Gallus gallus PTBP2, Polypyrimidine tract binding protein 2

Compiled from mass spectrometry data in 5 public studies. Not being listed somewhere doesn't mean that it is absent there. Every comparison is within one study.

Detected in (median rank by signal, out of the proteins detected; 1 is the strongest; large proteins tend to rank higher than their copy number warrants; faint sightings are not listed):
• brain: #2100 of 6300 (1 study)
• DT40 cells: #2800 of 5100 (2 studies, 2200 to 3400)

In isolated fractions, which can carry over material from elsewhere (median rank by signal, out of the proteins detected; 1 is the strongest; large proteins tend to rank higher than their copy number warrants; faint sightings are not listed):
• DT40 cells, chromatin: #840 of 4200 (1 study)

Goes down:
• day 15 vs day 1 of chondrogenic culture — chondrogenic micromass cultures from chicken embryonic limb bud chondroprogenitor cells — 1.9× (n=3)
• day 6 vs day 1 of chondrogenic culture — chondrogenic micromass cultures from chicken embryonic limb bud chondroprogenitor cells — 1.6× (n=3)

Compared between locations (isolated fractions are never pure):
• migrasomes (collagen) vs cell body — Gallus gallus embryo cells — 3× lower (n=3)
• migrasomes (trypsin) vs cell body — Gallus gallus embryo cells — 3.3× lower (n=2)